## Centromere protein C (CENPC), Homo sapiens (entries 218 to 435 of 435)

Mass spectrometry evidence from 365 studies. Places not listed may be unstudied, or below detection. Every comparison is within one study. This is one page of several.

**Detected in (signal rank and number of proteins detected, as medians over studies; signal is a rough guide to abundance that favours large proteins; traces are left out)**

- DAOY cells: no. 4700 of 7000 (1 study)
- cultured breast cell line: no. 4700 of 6900 (1 study)
- renal proximal tubular epithelial cells: no. 4900 of 7500 (1 study)
- colon organoids: no. 4800 of 7500 (1 study)
- prostate cancer organoids: no. 4700 of 7100 (1 study)
- SNU-423 cells: no. 4600 of 6600 (1 study)
- HFFF2 cells (Homo sapiens with Human betaherpesvirus 5): no. 4700 of 6800 (1 study)
- Huh7 cells: no. 4900 of 7500 (6 studies, 2800 to 6500)
- SW620 cells: no. 5100 of 7900 (1 study)
- T-REx-293 cells: no. 5400 of 8900 (1 study)
- endothelial colony forming cells: no. 5300 of 8300 (1 study)
- Huh7 cells (Homo sapiens with Severe acute respiratory syndrome coronavirus 2): no. 5100 of 7600 (1 study)
- HFFF-TERT fibroblasts (Homo sapiens with Human betaherpesvirus 5): no. 5100 of 7800 (1 study)
- Calu-3 cells (Homo sapiens with Severe acute respiratory syndrome coronavirus 2): no. 5000 of 7400 (1 study)
- 293T cells: no. 5100 of 7600 (1 study)
- articular chondrocytes: no. 5000 of 7200 (1 study)
- 293T cells (Homo sapiens with Severe acute respiratory syndrome coronavirus 2): no. 5100 of 7600 (1 study)
- A-498 cells: no. 5100 of 7400 (1 study)
- IMR-90 cells: no. 5200 of 7500 (1 study)
- SK-MEL-147 cells: no. 5400 of 8000 (1 study)
- BLM cells: no. 5300 of 7700 (1 study)
- brain endothelial cells: no. 5600 of 8500 (1 study)
- NCI-H1975 cells: no. 5400 of 7900 (1 study)
- lung endothelial cells: no. 5700 of 8500 (1 study)
- lung: no. 6200 of 9800 (2 studies, 5000 to 7300)
- lentoid bodies: no. 5900 of 8700 (1 study)
- aortic endothelial cells: no. 5900 of 8600 (1 study)
- SW1463 cells: no. 6000 of 8600 (1 study)
- iPSC-derived dopaminergic neurons: no. 6100 of 8800 (1 study)

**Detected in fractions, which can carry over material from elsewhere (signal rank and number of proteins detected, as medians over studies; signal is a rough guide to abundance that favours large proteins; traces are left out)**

- Huh7 cells, nucleus: no. 680 of 4200 (1 study)
- RPE1 cells, chromatin: no. 720 of 4600 (1 study)
- U2OS cells, chromatin: no. 700 of 3600 (2 studies, 470 to 930)
- HEK293 cells, chromatin: no. 1300 of 4500 (1 study)

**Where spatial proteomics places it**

- nucleus: NCI-H1975 cells, NCI-H2009 cells, NCI-H727 cells, HEK293 cells, iNeurons
- nucleus, including nucleolus: HCC827 cells, MCF7 cells, NCI-H322 cells, U251 cells
- chromatin: U2OS cells, THP-1 cells

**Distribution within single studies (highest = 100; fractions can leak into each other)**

- haematopoietic and lymphoid cancer cell lines 100, bone cancer cell lines 67, ovary cancer cell lines 61, esophagus cancer cell lines 60, down to biliary tract cancer cell lines 41
- HCC1599 cells 100, MDA-MB-453 cells 85, HCC1937 cells 68, MDA-MB-231 cells 68, down to SUM185PE cells 56
- SEM cells cell surface 100, BEL-1 cells cell surface 82, REH cells cell surface 75, KOPN-8 cells cell surface 74, down to EBV B lymphoblastoid cells cell surface 19
- EOL-1 cells 100, SET-2 cells 75, KG-1a cells 75, ME-1 cells 72, down to SD-1 cells 18
- K562 cells 100, LPS141 cells 47, MCF7 cells 47, NCI-H1975 cells 44, down to A431 cells 32
- fractions of neural stem cells: nucleus 100, whole 16, cytosol 14

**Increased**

- covalent PIN1 inhibitor CL41 vs DMSO, in cultured human cells: 1.3x (n=2)
- 14 days of differentiation (PBS) vs undifferentiated, in human neural stem cells differentiated in culture for 14 days vs human neural stem cells in culture: quantified only in PBS (n=3)
- embryoid bodies vs iPSCs, in embryoid bodies differentiated from human hi12 iPSCs vs human hi12 induced pluripotent stem cells: 1.9x (n=3)
- embryoid body differentiation vs undifferentiated stem cells, in embryoid bodies differentiated from human H9 embryonic stem cells vs human H9 embryonic stem cells: 1.3x (n=3)
- embryoid body differentiation vs undifferentiated stem cells, in embryoid bodies differentiated from human HS980 embryonic stem cells vs human HS980 embryonic stem cells: 1.7x (n=3)
- polychromatophilic stage vs late basophilic stage, in FACS-sorted erythroid cells from in vitro differentiation of human CD34+ hematopoietic stem and progenitor cells: 1.6x (n=4)
- indisulam (24 h) vs DMSO, in human HCT116 cells: 1.8x (n=6)
- cPDS vs untreated, in human HEK293T cells: 2.1x (n=5)
- Torin2 (24 h) vs DMSO, in human HMC3 microglial cells: 1.5x (n=3)
- 50 µM mitragynine (24 h) vs DMSO vehicle, in human HT-29 colorectal adenocarcinoma cells: 2.2x (n=5)
- DMAG-17 (3 days) vs untreated, in proliferative early-passage human IMR90 lung fibroblasts: 1.5x (n=3)
- Ngn2-induced neurons (18 days) vs hiPSCs, in human hiPSC-derived Ngn2-induced neurons vs human hiPSCs: 2.6x (n=2)
- day 7 of neuronal induction vs undifferentiated iPSCs, in human iPSC-derived cells carrying doxycycline-inducible NGN2, cultured feeder-free: 1.5x (n=3)
- iPSC 201B7 vs parental dermal fibroblasts, in human induced pluripotent stem cells 201B7 vs human dermal fibroblasts HDF1388 in culture: 2.4x (n=3)
- day 3 of neuronal differentiation vs undifferentiated iPSCs, in human KOLF2.1J iPSCs differentiated into neurons in culture: 2.4x (n=5)
- day 7 of neuronal differentiation vs undifferentiated iPSCs, in human KOLF2.1J iPSCs differentiated into neurons in culture: 2.1x (n=5)
- day 5 vs day 0 of doxycycline-induced NGN3 differentiation, in human NGN3-inducible iPSC-derived neurons (NGN3m line) differentiated in culture: 1.8x (n=3)
- day 5 vs day 3 of doxycycline-induced NGN3 differentiation, in human NGN3-inducible iPSC-derived neurons (NGN3m line) differentiated in culture: 1.6x (n=3)
- day 7 of differentiation vs day 0 iPSCs, in human Ff-I01 iPSCs differentiated into hepatocyte-like cells in 2D culture: 1.8x (n=3)
- day 9 of differentiation vs day 0 iPSCs, in human Ff-I01 iPSCs differentiated into hepatocyte-like cells in 2D culture: 1.8x (n=3)
- day 11 of differentiation vs day 0 iPSCs, in human Ff-I01 iPSCs differentiated into hepatocyte-like cells in 2D culture: 1.8x (n=3)
- day 13 of differentiation vs day 0 iPSCs, in human Ff-I01 iPSCs differentiated into hepatocyte-like cells in 2D culture: 1.5x (n=3)
- activation for 6 h vs unstimulated, in human Jurkat T cells: 1.5x (n=3)
- differentiation day 3 (72 h) vs proliferating myoblasts (day -1), in immortalized human KM155C25 skeletal muscle satellite cells: 1.3x (n=3)
- differentiation day 4 (96 h) vs proliferating myoblasts (day -1), in immortalized human KM155C25 skeletal muscle satellite cells: 1.4x (n=3)
- 5 uM brequinar (24 h) vs DMSO, in human PaTu-8988T pancreatic cancer cells: 1.4x (n=3)
- differentiated vs undifferentiated, wild type, in human SH-SY5Y neuroblastoma cells: 1.8x (n=3)
- DON vs untreated, in human U937 promonocytic cells: 1.5x (n=3)
- DON plus prostratin vs untreated, in human U937 promonocytic cells: 1.4x (n=3)

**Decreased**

- 22Rv1 prostate cancer cells vs benign RWPE-1 cells, both in MEM, in human 22Rv1 prostate cancer cells vs human RWPE-1 benign prostate epithelial cells: 2.8x (n=3)
- bleomycin (60 ug/mL, 72 h) vs DMSO control, in human A549 lung adenocarcinoma cells: 1.7x (n=5)
- osteogenic induction for 14 days vs growth medium (day 0), mock control cells, in human ASC/TERT1 adipose-derived mesenchymal stem cells carrying an empty vector: 1.6x (n=3)
- EBV infection (2 days) vs uninfected, in primary B cells isolated from human peripheral blood and cultured: 1.5x (n=3)
- EBV infection (4 days) vs uninfected, in primary B cells isolated from human peripheral blood and cultured: 2.9x (n=3)
- EBV infection (7 days) vs uninfected, in primary B cells isolated from human peripheral blood and cultured: 2.8x (n=3)
- EBV infection (14 days) vs uninfected, in primary B cells isolated from human peripheral blood and cultured: 2.9x (n=3)
- EBV infection (28 days) vs uninfected, in primary B cells isolated from human peripheral blood and cultured: 2.9x (n=3)
- cortical organoids (IDMA medium) vs undifferentiated iPSCs, in 10-week cortical organoids differentiated from human induced pluripotent stem cells vs human induced pluripotent stem cells (UCLiOO017-A-1 line): quantified only in iPSC (n=3)
- replicative senescent vs proliferative, both ATP-supplemented, in NP-40-insoluble fraction of human IMR90 lung fibroblasts: 1.6x (n=4)
- lesional vs non-lesional skin of psoriasis patients, in laser-microdissected inner epidermis (excluding stratum corneum) of human skin biopsies: 1.6x (n=8)
- day 60 vs day 5 of maturation, wild type, in human iPSC-derived cardiomyocytes: 3.3x (n=3)
- day 34 vs day 22 of differentiation, in kidney organoids differentiated from human induced pluripotent stem cells: 2x (n=3)
- MALAT1 knockdown vs negative control, in human LM3 hepatocellular carcinoma cells: quantified only in control (n=3)
- LNCaP prostate cancer cells vs benign RWPE-1 cells, both in MEM, in human LNCaP prostate cancer cells vs human RWPE-1 benign prostate epithelial cells: 4.4x (n=3)
- 10 nM R1881 vs ethanol vehicle, in human LNCaP cells grown in charcoal-stripped serum medium: 1.8x (n=3)
- palbociclib (7 days) vs DMSO, in serum-containing medium, in human MDA-MB-231 breast cancer cells: 1.9x (n=2)
- palbociclib (7 days) vs DMSO, serum-free medium for the last 24 h, in human MDA-MB-231 breast cancer cells: 2.1x (n=3)
- doxycycline-induced EWSR1-FLI1 knockdown vs untreated, in human MHH-ES-1 Ewing sarcoma cells with doxycycline-inducible EWSR1-FLI1 shRNA: 2.7x (n=3)
- PC3 prostate cancer cells vs benign RWPE-1 cells, both in MEM, in human PC3 prostate cancer cells vs human RWPE-1 benign prostate epithelial cells: 1.9x (n=3)
- day 18 vs day 0 of neuronal induction, 3D culture, in human ReNcell neural stem cells differentiated into neurons: 1.6x (n=2)
- 12 h after enzymatic dissociation vs undissociated monolayer, in human induced pluripotent stem cell-derived retinal pigment epithelium monolayers: 1.8x (n=3)
- 48 h after enzymatic dissociation vs undissociated monolayer, in human induced pluripotent stem cell-derived retinal pigment epithelium monolayers: 1.8x (n=3)
- 10 µM TCBPS vs DMSO (8 days), in in vitro differentiated human SGBS adipocytes: quantified only in DMSO 8 days (n=4)
- FT671 vs DMSO, undifferentiated, in human SH-SY5Y neuroblastoma cells: 1.5x (n=3)
- differentiation for 10 days vs undifferentiated, wild type, in human SH-SY5Y neuroblastoma cells: 2.5x (n=3)
- VZV infection (48 h) vs uninfected, in human SK-N-BE2 neuroblastoma cells: 2.2x (n=12)
- Semliki Forest virus infection vs mock, in human THP-1 cells: 2.8x (n=4)
- PMA-differentiated M0 macrophages vs undifferentiated THP-1 monocytes, in PMA-differentiated human THP-1 macrophages vs human THP-1 cells: 1.8x (n=3)
- Nutlin-3a (24 h) vs DMSO, in RFX7 knock-out cells, in human U2OS osteosarcoma cells: 1.5x (n=10)
- reconditioning with whole blood vs decellularized, in tissue-engineered human veins: 1.6x (n=15)
- etoposide-resistant WERI-ETOR vs parental WERI-RB1, in human WERI-RB1 retinoblastoma cells: 2.7x (n=5)

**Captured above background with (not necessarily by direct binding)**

- anti-SND1 pull-down vs IgG, uninfected cells, in co-immunoprecipitations from human A549-ACE2 cells: 2.4x (n=2)
- anti-SND1 pull-down vs IgG, SARS-CoV-2 infected cells, in co-immunoprecipitations from human A549-ACE2 cells: 2.3x (n=2)
- PLK1-3HA pull-down vs control pull-down, in anti-HA pull-downs from human cultured cells arrested in mitosis with nocodazole and treated with BI-2536: 4.7x (n=6)
- guanidine-extracted ECM-enriched fraction vs tissue lysis buffer soluble fraction, in engineered vascular tissues (fibrin-based 3D hydrogels) from primary human aortic smooth muscle cells, deglycosylated: 5.6x (n=7)
- BirA*-ARGLU1 pull-down vs BirA* alone, both vehicle-treated, in BioID streptavidin pull-downs of BirA*-ARGLU1 from human Flp-In T-REx 293 cells vs streptavidin pull-downs of BirA* control from human Flp-In T-REx 293 cells: 29x (n=2)
- EHMT2-BirA*Flag pull-down vs BirA*Flag alone, in streptavidin pull-downs from human HEK293 cells: 19x (n=3)
- organic solvent extraction followed by Ti4+-IMAC capture vs total cell lysate, in human 293T cells: 18x (n=3)
- TRMT112-BirA* pull-down vs BirA* alone, in BioID streptavidin pull-downs from human HEK293T cells: 2.8x (n=5)
- TRMT112-BirA* pull-down vs eGFP-BirA*, in BioID streptavidin pull-downs from human HEK293T cells: 7.4x (n=5)
- APEX2-lamin A fusion vs free APEX2, in streptavidin pull-downs of biotinylated proteins from live human HEK293T cells expressing APEX2 constructs: 2.4x (n=4)
- H3K9me3-targeted ProtA-Turbo vs IgG-targeted control, in streptavidin pull-downs after antibody-targeted ProtA-Turbo biotinylation in human MCF7 cells: 2.1x (n=3)
- His6-Max pull-down vs His6-GFP control pull-down, in His6-tagged bait pull-downs on m-IMAC columns from human MCF-7 cell lysate: 4.5x (n=3, technical repeats)
- IRF9-TurboID vs TurboID-GFP, both with IFN-α2 for 20 min, in streptavidin pull-downs of biotinylated proteins from human MRC-5/hTERT lung fibroblasts expressing TurboID fusions: quantified only in IRF9 20 min (n=3)
- anti-SUMO2/3 IP vs control IgG IP, in SENP3 knockout cells, in immunoprecipitates from human U2OS cells: quantified only in KO SUMO2/3 IP (n=3)
- H3K9me3-targeted ProtA-Turbo vs IgG-targeted control, in streptavidin pull-downs after antibody-targeted ProtA-Turbo biotinylation in human U937 cells: 3.8x (n=3)

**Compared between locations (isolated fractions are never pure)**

- late vs early endosomes, infected without amphotericin B, in Homo sapiens A549 cells: 4.3x higher (n=3)
- nucleus vs cytosol, resting cells, in Homo sapiens CD4+ T cells: 16x higher (n=3)
- nuclear vs cytoplasmic fraction, mock-infected, in Homo sapiens foreskin fibroblasts: quantified only in Nucleus mock (n=3)
- nuclear fraction vs cytoplasmic fraction, in Homo sapiens HEK293F cells: quantified only in nucleus input (n=4)
- nucleus vs whole cell input, in human neural stem cells: 5x higher (n=4)
- nucleus vs cytosol, in human neural stem cells: 6.8x higher (n=4)
- hSYN1::dTomato+ neurons vs SOX2::EGFP+ progenitors at day 120, in Homo sapiens: 1.5x lower (n=3)

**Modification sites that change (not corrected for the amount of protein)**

- K80 acetylation (Q03188): HDAC3 knockout with catalytically inactive HDAC3 vs wild type, in human HAP1 cells: 1.6x higher (n=3)
- S170 phosphorylation (Q03188): cisplatin for 24 h vs untreated, V5 control cells, in human OVCAR5 ovarian cancer cells: quantified only in V5 cisplatin 24h (n=4)
- S176 phosphorylation (Q03188): MRTX1257 (24 h) vs DMSO, in human NCI-H358 lung cancer cells: 2x lower (n=4)
- S176 phosphorylation (Q03188): MRTX1257 (24 h) vs DMSO, in human MIA PaCa-2 pancreatic cancer cells: 1.9x lower (n=4)
- S177 phosphorylation (Q03188): orthochromatic stage vs polychromatophilic stage, in FACS-sorted erythroid cells from in vitro differentiation of human CD34+ hematopoietic stem and progenitor cells: 6.2x lower (n=4)
- S177 phosphorylation (Q03188): MRTX1257 (24 h) vs DMSO, in human NCI-H358 lung cancer cells: 1.5x lower (n=4)
- S177 phosphorylation (Q03188): 10% serum (10 min) vs untreated, in human ML-1 cells: 59x higher (n=4)
- S177 phosphorylation (Q03188): DYRK1A(WT)-SFB overexpression vs parental, in human RPE-1 retinal pigment epithelial cells: 4.6x lower (n=4)
- S177 phosphorylation (Q03188): kinase-dead DYRK1A(K188R)-SFB vs wild-type DYRK1A-SFB overexpression, in human RPE-1 retinal pigment epithelial cells: 3.4x higher (n=4)
- S177 phosphorylation (Q03188): LB-100 (4 µM, 12 h) vs untreated, in human SW-480 colorectal adenocarcinoma cells: 1.6x lower (n=4)
- S177 phosphorylation (Q03188): 10 µM ALGERNON (72 h) vs untreated, in human U251 glioblastoma cells: 1.8x higher (n=4)
- S225 phosphorylation (Q03188): 4 days vs 0 min of differentiation, in human pluripotent stem cells differentiating into cerebral organoids: 1.4x higher (n=4)
- S225 phosphorylation (Q03188): 8 days vs 0 min of differentiation, in human pluripotent stem cells differentiating into cerebral organoids: 1.4x higher (n=4)
- S261 phosphorylation (Q03188): vvDD-IL2 vaccinia virus infection vs mock, in human PANC-1 pancreatic carcinoma cells: 1.4x lower (n=4)
- S274 and/or S277 phosphorylation (Q03188): 30 min anti-IgM stimulation vs unstimulated, both with DMSO solvent, in human BL-2 Burkitt lymphoma cells: 4.1x lower (n=2)
- S277 phosphorylation (Q03188): MRTX1257 (24 h) vs DMSO, in human NCI-H358 lung cancer cells: 1.6x lower (n=4)
- S308 and/or S311 phosphorylation (Q03188): insulin (10 nM, 15 min) vs unstimulated, in human SH-SY5Y neuroblastoma cells, serum-starved for 4 h: 1.5x lower (n=5)
- S316 phosphorylation (Q03188): activation for 6 h vs unstimulated, in human Jurkat T cells: 1.6x lower (n=3)
- S316 phosphorylation (Q03188): DYRK1A(WT)-SFB overexpression vs parental, in human RPE-1 retinal pigment epithelial cells: 3.7x lower (n=4)
- S316 phosphorylation (Q03188): kinase-dead DYRK1A(K188R)-SFB vs wild-type DYRK1A-SFB overexpression, in human RPE-1 retinal pigment epithelial cells: 5x higher (n=4)
- S333 phosphorylation (Q03188): 10% serum (10 min) vs untreated, in human cardiac myocytes (HCM) in culture: 1.5x lower (n=4)
- S384 phosphorylation (Q03188): 10% serum (10 min) vs untreated, in human BT-474 cells: 1.8x lower (n=4)
- S384 phosphorylation (Q03188): DYRK1A(WT)-SFB overexpression vs parental, in human RPE-1 retinal pigment epithelial cells: 4.4x lower (n=4)
- S384 phosphorylation (Q03188): kinase-dead DYRK1A(K188R)-SFB vs wild-type DYRK1A-SFB overexpression, in human RPE-1 retinal pigment epithelial cells: 4.1x higher (n=4)
- S447 phosphorylation (Q03188): hypoxia and glucose deprivation vs normoxia and glucose-replete, in human 5637 bladder cancer cells: 2.3x lower (n=3)
- S447 phosphorylation (Q03188): 10% serum (10 min) vs untreated, in human DLD-1 cells: 1.8x higher (n=4)
- S46 phosphorylation (Q03188): 10% serum (10 min) vs untreated, in human HaCaT cells: 5.4x higher (n=4)
- S515 phosphorylation (Q03188): vvDD-IL2 vaccinia virus infection vs mock, in human PANC-1 pancreatic carcinoma cells: 1.8x lower (n=4)
- S52 and/or S55 phosphorylation (Q03188): cisplatin for 24 h vs untreated, V5-CT45 cells, in human OVCAR5 ovarian cancer cells: 2.3x higher (n=4)
- S528 phosphorylation (Q03188): 30 min anti-IgM stimulation vs unstimulated, both with DMSO solvent, in human BL-2 Burkitt lymphoma cells: 1.5x lower (n=2)
- S528 phosphorylation (Q03188): 10% serum (10 min) vs untreated, in human BT-474 cells: 2x higher (n=4)
- S528 phosphorylation (Q03188): copanlisib (24 h) vs vehicle control (24 h), in human pancreatic ductal adenocarcinoma cells: 1.7x lower (n=3)
- S528 phosphorylation (Q03188): copanlisib plus subasumstat (24 h) vs vehicle control (24 h), in human pancreatic ductal adenocarcinoma cells: 1.7x lower (n=3)
- S538 phosphorylation (Q03188): 30 min anti-IgM stimulation vs unstimulated, both with DMSO solvent, in human BL-2 Burkitt lymphoma cells: 1.6x lower (n=2)
- S538 phosphorylation (Q03188): DYRK1B-SFB overexpression (doxycycline, 36 h) vs DYRK1B control line, in human RPE1 epithelial cells: 1.7x lower (n=2)
- S538 phosphorylation (Q03188): DYRK1A(WT)-SFB overexpression vs parental, in human RPE-1 retinal pigment epithelial cells: 3.5x lower (n=4)
- S538 phosphorylation (Q03188): kinase-dead DYRK1A(K188R)-SFB vs wild-type DYRK1A-SFB overexpression, in human RPE-1 retinal pigment epithelial cells: 2.9x higher (n=4)
- S538 phosphorylation (Q03188): 4 days vs 0 min of differentiation, in human pluripotent stem cells differentiating into cerebral organoids: 1.8x higher (n=4)
- S538 phosphorylation (Q03188): 8 days vs 0 min of differentiation, in human pluripotent stem cells differentiating into cerebral organoids: 1.8x higher (n=4)
- S538 phosphorylation (Q03188): MRTX1257 (72 h) vs DMSO, in human SW837 colorectal cancer cells: 1.7x lower (n=4)
- S55 phosphorylation (Q03188): 10% serum (10 min) vs untreated, in human BT-474 cells: 52x higher (n=4)
- S556 phosphorylation (Q03188): 30 min anti-IgM stimulation vs unstimulated, both with DMSO solvent, in human BL-2 Burkitt lymphoma cells: 1.9x lower (n=2)
- S62 phosphorylation (Q03188): 30 min anti-IgM stimulation vs unstimulated, both with DMSO solvent, in human BL-2 Burkitt lymphoma cells: 1.7x lower (n=2)
- S62 phosphorylation (Q03188): vvDD-IL2 vaccinia virus infection vs mock, in human PANC-1 pancreatic carcinoma cells: 1.7x lower (n=4)
- S620 phosphorylation (Q03188): 30 min anti-IgM stimulation vs unstimulated, both with DMSO solvent, in human BL-2 Burkitt lymphoma cells: 1.4x lower (n=2)
- S679 phosphorylation (Q03188): orthochromatic stage vs polychromatophilic stage, in FACS-sorted erythroid cells from in vitro differentiation of human CD34+ hematopoietic stem and progenitor cells: 2.4x lower (n=4)
- S684 phosphorylation (Q03188): orthochromatic stage vs polychromatophilic stage, in FACS-sorted erythroid cells from in vitro differentiation of human CD34+ hematopoietic stem and progenitor cells: 2.4x lower (n=4)
- S684 phosphorylation (Q03188): copanlisib plus subasumstat (24 h) vs vehicle control (24 h), in human pancreatic ductal adenocarcinoma cells: 1.8x lower (n=3)
- S684 phosphorylation (Q03188): 4 days vs 0 min of differentiation, in human pluripotent stem cells differentiating into cerebral organoids: 1.7x lower (n=4)
- S684 phosphorylation (Q03188): 8 days vs 0 min of differentiation, in human pluripotent stem cells differentiating into cerebral organoids: 2.2x lower (n=4)
- S709 phosphorylation (Q03188): 30 min anti-IgM stimulation vs unstimulated, both with DMSO solvent, in human BL-2 Burkitt lymphoma cells: 1.3x lower (n=2)
- S709 phosphorylation (Q03188): MRTX1257 (24 h) vs DMSO, in human MIA PaCa-2 pancreatic cancer cells: 1.4x higher (n=4)
- S709 phosphorylation (Q03188): cisplatin for 24 h vs untreated, V5-CT45 cells, in human OVCAR5 ovarian cancer cells: 1.9x higher (n=4)
- S709 phosphorylation (Q03188): LB-100 (4 µM, 12 h) vs untreated, in human SW-480 colorectal adenocarcinoma cells: 1.9x lower (n=4)
- S710 and/or S713 phosphorylation (Q03188): LB-100 (4 µM, 12 h) vs untreated, in human SW-480 colorectal adenocarcinoma cells: 1.6x lower (n=4)
- S73 phosphorylation (Q03188): MRTX1257 (24 h) vs DMSO, in human NCI-H358 lung cancer cells: 2.3x lower (n=4)
- S73 phosphorylation (Q03188): MRTX1257 (24 h) vs DMSO, in human MIA PaCa-2 pancreatic cancer cells: 2.2x lower (n=4)
- S73 phosphorylation (Q03188): copanlisib (24 h) vs vehicle control (24 h), in human pancreatic ductal adenocarcinoma cells: 2.1x lower (n=3)
- S73 phosphorylation (Q03188): copanlisib plus subasumstat (24 h) vs vehicle control (24 h), in human pancreatic ductal adenocarcinoma cells: 2x lower (n=3)
- S73 phosphorylation (Q03188): LB-100 (4 µM, 12 h) vs untreated, in human SW-480 colorectal adenocarcinoma cells: 1.5x lower (n=4)
- S773 phosphorylation (Q03188): orthochromatic stage vs polychromatophilic stage, in FACS-sorted erythroid cells from in vitro differentiation of human CD34+ hematopoietic stem and progenitor cells: 2.4x lower (n=4)
- S773 phosphorylation (Q03188): MRTX1257 (24 h) vs DMSO, in human NCI-H358 lung cancer cells: 2.2x lower (n=4)
- S773 phosphorylation (Q03188): MRTX1257 (24 h) vs DMSO, in human MIA PaCa-2 pancreatic cancer cells: 2.6x lower (n=4)
- S773 phosphorylation (Q03188): SCF (30 min) vs untreated, in human skin-derived mast cells cultured from skin: quantified only in SCF 30 min (n=3)
- S773 phosphorylation (Q03188): SCF (30 min) vs untreated, in human skin-derived mast cells cultured from foreskin tissue: quantified only in SCF 30 min (n=3)
- S773 phosphorylation (Q03188): LB-100 (4 µM, 12 h) vs untreated, in human SW-480 colorectal adenocarcinoma cells: 2.7x lower (n=4)
- S773 phosphorylation (Q03188): MRTX1257 (24 h) vs DMSO, in human SW837 colorectal cancer cells: 1.4x lower (n=4)
- S773 phosphorylation (Q03188): lipid-tethered Siglec-9 glycopolypeptide vs vehicle, both with LPS for 5 min, in CMAS knockout THP-1 macrophages stimulated with LPS: 1.4x higher (n=3)
- S89 phosphorylation (Q03188): 30 min anti-IgM stimulation vs unstimulated, both with DMSO solvent, in human BL-2 Burkitt lymphoma cells: 1.6x lower (n=2)
- S89 phosphorylation (Q03188): vvDD-IL2 vaccinia virus infection vs mock, in human PANC-1 pancreatic carcinoma cells: 2.1x lower (n=4)
- S89 phosphorylation (Q03188): DYRK1A(WT)-SFB overexpression vs parental, in human RPE-1 retinal pigment epithelial cells: 5.3x lower (n=4)
- S89 phosphorylation (Q03188): kinase-dead DYRK1A(K188R)-SFB vs wild-type DYRK1A-SFB overexpression, in human RPE-1 retinal pigment epithelial cells: 4.9x higher (n=4)
- S96 phosphorylation (Q03188): DYRK1A(WT)-SFB overexpression vs parental, in human RPE-1 retinal pigment epithelial cells: 3.8x lower (n=4)
- S96 phosphorylation (Q03188): kinase-dead DYRK1A(K188R)-SFB vs wild-type DYRK1A-SFB overexpression, in human RPE-1 retinal pigment epithelial cells: 5.2x higher (n=4)
- T130 phosphorylation (Q03188): 30 min anti-IgM stimulation vs unstimulated, both with DMSO solvent, in human BL-2 Burkitt lymphoma cells: 1.4x lower (n=2)
- T130 phosphorylation (Q03188): orthochromatic stage vs polychromatophilic stage, in FACS-sorted erythroid cells from in vitro differentiation of human CD34+ hematopoietic stem and progenitor cells: 7.5x lower (n=4)
- T130 phosphorylation (Q03188): MRTX1257 (24 h) vs DMSO, in human NCI-H358 lung cancer cells: 2.2x lower (n=4)
- T130 phosphorylation (Q03188): MRTX1257 (24 h) vs DMSO, in human MIA PaCa-2 pancreatic cancer cells: 2.3x lower (n=4)
- T130 phosphorylation (Q03188): copanlisib (24 h) vs vehicle control (24 h), in human pancreatic ductal adenocarcinoma cells: 2.7x lower (n=3)
- T331 phosphorylation (Q03188): 10% serum (10 min) vs untreated, in human cardiac myocytes (HCM) in culture: 5.1x higher (n=4)
- T331 phosphorylation (Q03188): DYRK1B-SFB overexpression (doxycycline, 36 h) vs DYRK1B control line, in human RPE1 epithelial cells: 1.3x higher (n=2)
- T331 and/or S337 phosphorylation (Q03188): vvDD-IL2 vaccinia virus infection vs mock, in human PANC-1 pancreatic carcinoma cells: 1.5x lower (n=4)
- T516 phosphorylation (Q03188): Salmonella infection (30 min) vs uninfected, in human HCT116 cells: 3.3x lower (n=3)
- T516 phosphorylation (Q03188): Salmonella infection (2 h) vs uninfected, in human HCT116 cells: 4.1x lower (n=3)
- T734 phosphorylation (Q03188): 30 min anti-IgM stimulation vs unstimulated, both with DMSO solvent, in human BL-2 Burkitt lymphoma cells: 1.5x lower (n=2)
- T734 phosphorylation (Q03188): 10% serum (10 min) vs untreated, in human cardiac myocytes (HCM) in culture: 1.9x lower (n=4)
- T734 phosphorylation (Q03188): orthochromatic stage vs polychromatophilic stage, in FACS-sorted erythroid cells from in vitro differentiation of human CD34+ hematopoietic stem and progenitor cells: 3.6x lower (n=4)
- T734 phosphorylation (Q03188): Salmonella infection (30 min) vs uninfected, in human HCT116 cells: 2.5x lower (n=3)
- T734 phosphorylation (Q03188): vvDD-IL2 vaccinia virus infection vs mock, in human PANC-1 pancreatic carcinoma cells: 1.3x lower (n=4)
- T734 phosphorylation (Q03188): DYRK1A(WT)-SFB overexpression vs parental, in human RPE-1 retinal pigment epithelial cells: 2.9x lower (n=4)
- T734 phosphorylation (Q03188): kinase-dead DYRK1A(K188R)-SFB vs wild-type DYRK1A-SFB overexpression, in human RPE-1 retinal pigment epithelial cells: 2.9x higher (n=4)
- T734 phosphorylation (Q03188): LB-100 (4 µM, 12 h) vs untreated, in human SW-480 colorectal adenocarcinoma cells: 2.4x higher (n=4)
- Y758 phosphorylation (Q03188): 10% serum (10 min) vs untreated, in human DLD-1 cells: 33x higher (n=4)